== RHTO_04721 (Small subunit ribosomal protein S2) in Rhodotorula toruloides [M7WVB6] ==

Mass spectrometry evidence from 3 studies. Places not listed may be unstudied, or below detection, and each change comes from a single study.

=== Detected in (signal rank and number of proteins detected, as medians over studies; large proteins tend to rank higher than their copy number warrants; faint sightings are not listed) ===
cultured cells [rank 750 of 2800 (3 studies, 480 to 1100)]

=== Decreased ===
Rhodotorula toruloides cells grown on xylose in batch bioreactors | 120 h stationary phase vs 48 h exponential phase | 2.1x (n=3)
Rhodotorula toruloides cells grown on xylose in batch bioreactors | 168 h late stationary phase vs 48 h exponential phase | 2x (n=3)